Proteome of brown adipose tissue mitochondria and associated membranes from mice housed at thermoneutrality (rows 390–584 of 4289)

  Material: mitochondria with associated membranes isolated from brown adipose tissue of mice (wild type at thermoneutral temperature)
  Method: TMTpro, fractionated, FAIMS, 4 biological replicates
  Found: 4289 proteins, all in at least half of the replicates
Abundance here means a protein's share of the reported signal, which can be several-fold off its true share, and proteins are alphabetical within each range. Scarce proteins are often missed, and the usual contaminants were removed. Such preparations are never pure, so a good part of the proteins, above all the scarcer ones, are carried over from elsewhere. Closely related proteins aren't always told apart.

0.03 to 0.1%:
ATP-binding cassette sub-family D member 3 (Abcd3): usual location: peroxisome; sn-1-specific diacylglycerol lipase ABHD11 (Abhd11): usual location: mitochondrion; Long-chain-fatty-acid--CoA ligase 5 (Acsl5): usual location: mitochondrion and endoplasmic reticulum; Acyl-coenzyme A synthetase ACSM3, mitochondrial (Acsm3): usual location: mitochondrion; Actin, cytoplasmic 2 (Actg1): usual location: cytoplasm and cytoskeleton; Isoform of Q7TPR4, Alpha actinin 1a (Actn1); Actin-related protein 2 (Actr2): usual location: cytoplasm and cytoskeleton; Mitochondrial inner membrane m-AAA protease component AFG3L1 (Afg3l1): usual location: mitochondrion; Alpha-methylacyl-CoA racemase (Amacr): usual location: peroxisome and mitochondrion; AP-1 complex subunit beta-1 (Ap1b1): usual location: cytoplasmic vesicle and clathrin-coated vesicle membrane; Adipocyte plasma membrane-associated protein (Apmap): usual location: membrane; Apolipoprotein E (Apoe): usual location: secreted and extracellular space; Actin-related protein 2/3 complex subunit 2 (Arpc2): usual location: cytoplasm and cytoskeleton; Atlastin-3 (Atl3): usual location: endoplasmic reticulum; Sodium/potassium-transporting ATPase subunit beta-3 (Atp1b3): usual location: apical cell membrane and basolateral cell membrane.
ATP synthase F(1) complex subunit delta, mitochondrial (Atp5f1d): usual location: mitochondrion; ATP synthase F(1) complex subunit epsilon, mitochondrial (Atp5f1e): usual location: mitochondrion; V-type proton ATPase subunit E 1 (Atp6v1e1): usual location: apical cell membrane and cytoplasmic vesicle; Mitochondrial chaperone BCS1 (Bcs1l): usual location: mitochondrion; Cullin-associated NEDD8-dissociated protein 1 (Cand1): usual location: cytoplasm and nucleus; Caveolae-associated protein 2 (Cavin2): usual location: cytoplasm and cytosol; Carbonyl reductase [NADPH] 1 (Cbr1): usual location: cytoplasm; Ceramide transfer protein (Cert1): usual location: cytoplasm and Golgi; Cofilin-1 (Cfl1): usual location: nucleus and cytoplasm; Mitochondrial disaggregase (Clpb): usual location: mitochondrion; ATP-dependent Clp protease proteolytic subunit, mitochondrial (Clpp): usual location: mitochondrion; Coatomer subunit alpha (Copa): usual location: cytoplasm and Golgi; 2-methoxy-6-polyprenyl-1,4-benzoquinol methylase, mitochondrial (Coq5): usual location: mitochondrion; NADPH-dependent 3-demethoxyubiquinone 3-hydroxylase, mitochondrial (Coq7): usual location: mitochondrion; Cytochrome c oxidase subunit 6A1, mitochondrial (Cox6a1): usual location: mitochondrion.
Cytochrome c oxidase subunit 7A1, mitochondrial (Cox7a1): usual location: mitochondrion; Cytochrome c oxidase subunit 7A2, mitochondrial (Cox7a2): usual location: mitochondrion; Mast cell carboxypeptidase A (Cpa3): usual location: cytoplasmic vesicle and secretory vesicle; Cathepsin B (Ctsb): usual location: lysosome and melanosome; Cathepsin D (Ctsd): usual location: lysosome and melanosome; Src substrate cortactin (Cttn): usual location: cytoplasm and cytoskeleton; Sterol 26-hydroxylase, mitochondrial (Cyp27a1): usual location: mitochondrion; Small ribosomal subunit protein mS29 (Dap3): usual location: mitochondrion; Aspartate--tRNA ligase, mitochondrial (Dars2): usual location: mitochondrion; DNA damage-binding protein 1 (Ddb1): usual location: cytoplasm and nucleus; Probable ATP-dependent RNA helicase DDX17 (Ddx17): usual location: nucleus and nucleolus; ATP-dependent RNA helicase DDX3X (Ddx3x): usual location: cell membrane and nucleus; Probable ATP-dependent RNA helicase DDX5 (Ddx5): usual location: nucleus and nucleolus; D-glutamate cyclase, mitochondrial (Dglucy): usual location: mitochondrion; Dihydroorotate dehydrogenase (quinone), mitochondrial (Dhodh): usual location: mitochondrion.
Enoyl-CoA hydratase domain-containing protein 3, mitochondrial (Echdc3): usual location: mitochondrion; Isoform of Q9QZH6, Evolutionarily conserved signaling intermediate in Toll pathway, mitochondrial (Ecsit); EH domain-containing protein 1 (Ehd1): usual location: recycling endosome membrane and early endosome membrane; Eukaryotic translation initiation factor 3 subunit A (Eif3a): usual location: cytoplasm and cytoskeleton; Eukaryotic translation initiation factor 4 gamma 1 (Eif4g1): usual location: cytoplasm and nucleus; Fatty acid-binding protein, heart (Fabp3): usual location: cytoplasm; Oxaloacetate tautomerase FAHD1, mitochondrial (Fahd1): usual location: mitochondrion and cytoplasm; Oxaloacetate tautomerase Fahd2a, mitochondrial (Fahd2a): usual location: mitochondrion; NADPH:adrenodoxin oxidoreductase, mitochondrial (Fdxr): usual location: mitochondrion; Ferrochelatase, mitochondrial (Fech): usual location: mitochondrion; Fibrinogen alpha chain (Fga): usual location: secreted; Flavin-containing monooxygenase 1 (Fmo1): usual location: endoplasmic reticulum; Glucose-6-phosphate 1-dehydrogenase X (G6pdx): usual location: cytoplasm and cytosol; Glycine--tRNA ligase (Gars1): usual location: cytoplasm and mitochondrion; Glutaryl-CoA dehydrogenase, mitochondrial (Gcdh): usual location: mitochondrion.
Ribosome-releasing factor 2, mitochondrial (Gfm2): usual location: mitochondrion; Growth hormone-inducible transmembrane protein (Ghitm): usual location: mitochondrion; Guanine nucleotide-binding protein G(s) subunit alpha isoforms XLas (Gnas): usual location: cell membrane and apical cell membrane; Glucose-6-phosphate isomerase (Gpi): usual location: cytoplasm and secreted; Phospholipid hydroperoxide glutathione peroxidase GPX4 (Gpx4): usual location: mitochondrion and cytoplasm; Histidine--tRNA ligase, mitochondrial (Hars2): usual location: mitochondrion; Holocytochrome c-type synthase (Hccs): usual location: mitochondrion and membrane; Vigilin (Hdlbp): usual location: cytoplasm and nucleus; Adenosine 5'-monophosphoramidase HINT2 (Hint2): usual location: mitochondrion; Hydroxymethylglutaryl-CoA lyase, mitochondrial (Hmgcl): usual location: mitochondrion and peroxisome; Heterogeneous nuclear ribonucleoprotein U (Hnrnpu): usual location: nucleus and chromosome; 11-beta-hydroxysteroid dehydrogenase 1 (Hsd11b1): usual location: endoplasmic reticulum; (3R)-3-hydroxyacyl-CoA dehydrogenase (Hsd17b8): usual location: mitochondrion; Heat shock 70 kDa protein 1B (Hspa1b): usual location: cytoplasm and cytoskeleton; Heat shock 70 kDa protein 4 (Hspa4): usual location: cytoplasm.
Isoform of Q9JHR7, Insulin-degrading enzyme (Ide); Isocitrate dehydrogenase [NADP] cytoplasmic (Idh1): usual location: cytoplasm and cytosol; Integrin beta-1 (Itgb1): usual location: cell membrane and cell projection; Far upstream element-binding protein 2 (Khsrp): usual location: nucleus and cytoplasm; Kelch domain-containing protein 7A (Klhdc7a): usual location: membrane; L-2-hydroxyglutarate dehydrogenase, mitochondrial (L2hgdh): usual location: mitochondrion; Laminin subunit beta-1 (Lamb1): usual location: secreted and extracellular space; L-lactate dehydrogenase B chain (Ldhb): usual location: cytoplasm and mitochondrion; Hormone-sensitive lipase (Lipe): usual location: cell membrane and membrane; Lamin-B2 (Lmnb2): usual location: nucleus; Leucine-rich repeat-containing protein 59 (Lrrc59): usual location: microsome membrane and endoplasmic reticulum; Acyl-protein thioesterase 1 (Lypla1): usual location: cytoplasm and cell membrane; Microtubule-actin cross-linking factor 1, isoforms 1/2/3/4 (Macf1): usual location: cytoplasm and cytoskeleton; ADP-ribose glycohydrolase MACROD1 (Macrod1): usual location: nucleus; Core histone macro-H2A.1 (Macroh2a1): usual location: nucleus and chromosome.
Amine oxidase [flavin-containing] A (Maoa): usual location: mitochondrion; Mitochondrial antiviral-signaling protein (Mavs): usual location: mitochondrion and peroxisome; Myelin basic protein (Mbp): usual location: myelin membrane and cytoplasm; Large ribosomal subunit protein uL13m (Mrpl13): usual location: mitochondrion; Large ribosomal subunit protein uL15m (Mrpl15): usual location: mitochondrion; Large ribosomal subunit protein uL3m (Mrpl3): usual location: mitochondrion; Large ribosomal subunit protein uL4m (Mrpl4): usual location: mitochondrion; Large ribosomal subunit protein uL29m (Mrpl47): usual location: mitochondrion; Small ribosomal subunit protein uS15m (Mrps15): usual location: mitochondrion; Small ribosomal subunit protein mS27 (Mrps27): usual location: cytoplasm and mitochondrion; Small ribosomal subunit protein mS31 (Mrps31): usual location: mitochondrion; Small ribosomal subunit protein uS5m (Mrps5): usual location: mitochondrion; Small ribosomal subunit protein uS7m (Mrps7): usual location: mitochondrion; Mitochondrial amidoxime reducing component 2 (Mtarc2): usual location: mitochondrion and peroxisome; Mitochondrial carrier homolog 1 (Mtch1): usual location: mitochondrion.
Isoform of P47802, Metaxin-1 (Mtx1); Isoform of O08638, Myosin-11 (Myh11); Myozenin-1 (Myoz1): usual location: nucleus and cell projection; Alpha-N-acetylgalactosaminidase (Naga): usual location: lysosome; Nicotinamide phosphoribosyltransferase (Nampt): usual location: nucleus and cytoplasm; NADH dehydrogenase [ubiquinone] 1 alpha subcomplex subunit 3 (Ndufa3): usual location: mitochondrion; NADH dehydrogenase [ubiquinone] 1 alpha subcomplex subunit 5 (Ndufa5): usual location: mitochondrion; Complex I intermediate-associated protein 30, mitochondrial (Ndufaf1): usual location: mitochondrion; NADH dehydrogenase [ubiquinone] 1 beta subcomplex subunit 3 (Ndufb3): usual location: mitochondrion; NADH dehydrogenase [ubiquinone] 1 beta subcomplex subunit 4 (Ndufb4): usual location: mitochondrion; NADH dehydrogenase [ubiquinone] 1 beta subcomplex subunit 9 (Ndufb9): usual location: mitochondrion; NADH dehydrogenase [ubiquinone] iron-sulfur protein 4, mitochondrial (Ndufs4): usual location: mitochondrion; NADH dehydrogenase [ubiquinone] iron-sulfur protein 5 (Ndufs5): usual location: mitochondrion; Cysteine desulfurase (Nfs1): usual location: mitochondrion; Nidogen-1 (Nid1): usual location: secreted and extracellular space.
BOS complex subunit NOMO1 (Nomo1): usual location: endoplasmic reticulum; Puromycin-sensitive aminopeptidase (Npepps): usual location: cytoplasm and cytosol; Nucleophosmin (Npm1): usual location: nucleus and nucleolus; OCIA domain-containing protein 1 (Ociad1): usual location: endosome; Oxidoreductase NAD-binding domain-containing protein 1 (Oxnad1); Polyadenylate-binding protein 1 (Pabpc1): usual location: cytoplasm and stress granule; Protein kinase C and casein kinase substrate in neurons protein 2 (Pacsin2): usual location: cytoplasm and cytoskeleton; Programmed cell death 6-interacting protein (Pdcd6ip): usual location: cytoplasm and cytosol; Protein disulfide-isomerase A6 (Pdia6): usual location: endoplasmic reticulum and cell membrane; [Pyruvate dehydrogenase (acetyl-transferring)] kinase isozyme 1, mitochondrial (Pdk1): usual location: mitochondrion; [Pyruvate dehydrogenase (acetyl-transferring)] kinase isozyme 4, mitochondrial (Pdk4): usual location: mitochondrion; [Pyruvate dehydrogenase [acetyl-transferring]]-phosphatase 2, mitochondrial (Pdp2): usual location: mitochondrion; Pyruvate dehydrogenase phosphatase regulatory subunit, mitochondrial (Pdpr): usual location: mitochondrion; Phosphoglycerate mutase 1 (Pgam1); Phosphoglucomutase-1 (Pgm1): usual location: cytoplasm.
Plasminogen (Plg): usual location: secreted; Calcium-independent phospholipase A2-gamma (Pnpla8): usual location: endoplasmic reticulum and mitochondrion; Polymerase delta-interacting protein 2 (Poldip2): usual location: mitochondrion and nucleus; Peptidyl-prolyl cis-trans isomerase B (Ppib): usual location: endoplasmic reticulum and melanosome; Peptidyl-prolyl cis-trans isomerase F, mitochondrial (Ppif): usual location: mitochondrion; Pre-mRNA-processing-splicing factor 8 (Prpf8): usual location: nucleus; Peroxiredoxin-like 2A (Prxl2a): usual location: cytoplasm and secreted; UPF0598 protein C8orf82 homolog (Q8VE95); Ras-related protein Rab-10 (Rab10): usual location: cytoplasmic vesicle membrane and Golgi; Ras-related protein Rab-11B (Rab11b): usual location: recycling endosome membrane and cytoplasmic vesicle; Ras-related protein Rab-14 (Rab14): usual location: recycling endosome and early endosome membrane; Ras-related protein Rab-1A (Rab1a): usual location: Golgi and endoplasmic reticulum; Ras-related protein Rab-7a (Rab7a): usual location: cytoplasmic vesicle and phagosome membrane; Ras-related protein Ral-A (Rala): usual location: cell membrane and cleavage furrow; Probable arginine--tRNA ligase, mitochondrial (Rars2): usual location: mitochondrion.
Mitochondrial Rho GTPase 2 (Rhot2): usual location: mitochondrion; Isoform of P53026, Ribosomal protein (Rpl10a); Large ribosomal subunit protein eL24 (Rpl24): usual location: cytoplasm; Large ribosomal subunit protein uL4 (Rpl4): usual location: cytoplasm; Large ribosomal subunit protein uL18 (Rpl5): usual location: cytoplasm and nucleus; Large ribosomal subunit protein eL6 (Rpl6): usual location: cytoplasm and cytosol; Large ribosomal subunit protein uL30 (Rpl7): usual location: cytoplasm; Large ribosomal subunit protein eL8 (Rpl7a): usual location: cytoplasm; Small ribosomal subunit protein uS17 (Rps11): usual location: cytoplasm and nucleus; Small ribosomal subunit protein uS15 (Rps13): usual location: cytoplasm and nucleus; Small ribosomal subunit protein uS9 (Rps16): usual location: cytoplasm and nucleus; Small ribosomal subunit protein uS13 (Rps18): usual location: cytoplasm; Small ribosomal subunit protein eS4 (Rps4x): usual location: cytoplasm and nucleus; Small ribosomal subunit protein uS4 (Rps9): usual location: cytoplasm and nucleus; Small ribosomal subunit protein uS2 (Rpsa): usual location: cell membrane and cytoplasm.
NAD(P)H oxidoreductase RTN4IP1, mitochondrial (Rtn4ip1): usual location: mitochondrion; Ryanodine receptor 1 (Ryr1): usual location: sarcoplasmic reticulum membrane; Phosphatidylinositol-3-phosphatase SAC1 (Sacm1l): usual location: endoplasmic reticulum and Golgi; Succinate dehydrogenase cytochrome b560 subunit, mitochondrial (Sdhc): usual location: mitochondrion; Epimerase family protein SDR39U1 (Sdr39u1); Septin-9 (Septin9): usual location: cytoplasm and cytoskeleton; Serine hydrolase-like protein (Serhl): usual location: cytoplasm and perinuclear region; Splicing factor, proline- and glutamine-rich (Sfpq): usual location: nucleus and cytoplasm; Sideroflexin-1 (Sfxn1): usual location: mitochondrion; Serine hydroxymethyltransferase, mitochondrial (Shmt2): usual location: mitochondrion and cytoplasm; Monocarboxylate transporter 1 (Slc16a1): usual location: cell membrane and basolateral cell membrane; Solute carrier family 25 member 35 (Slc25a35): usual location: mitochondrion; Mitochondrial coenzyme A transporter SLC25A42 (Slc25a42): usual location: mitochondrion; U5 small nuclear ribonucleoprotein 200 kDa helicase (Snrnp200): usual location: nucleus; Sarcalumenin (Srl): usual location: sarcoplasmic reticulum lumen and sarcoplasmic reticulum membrane.
Stomatin (Stom): usual location: cell membrane and cytoplasm; Stomatin-like protein 2, mitochondrial (Stoml2): usual location: cell membrane and mitochondrion; ATP-dependent RNA helicase SUPV3L1, mitochondrial (Supv3l1): usual location: nucleus and mitochondrion; Translational activator of cytochrome c oxidase 1 (Taco1): usual location: mitochondrion; Threonine--tRNA ligase, mitochondrial (Tars2): usual location: mitochondrion; FAST kinase domain-containing protein 4 (Tbrg4): usual location: mitochondrion; Very-long-chain enoyl-CoA reductase (Tecr): usual location: endoplasmic reticulum; Serotransferrin (Tf): usual location: secreted; Protein-glutamine gamma-glutamyltransferase 2 (Tgm2): usual location: cytoplasm and cytosol; Isoform of Q71LX4, Talin-2 (Tln2); Transmembrane protein 143 (Tmem143): usual location: membrane; Transmembrane protein 65 (Tmem65): usual location: cell membrane and mitochondrion; Trimethyllysine dioxygenase, mitochondrial (Tmlhe): usual location: mitochondrion; Tensin-1 (Tns1): usual location: cell surface and cell junction; Triadin (Trdn): usual location: sarcoplasmic reticulum membrane.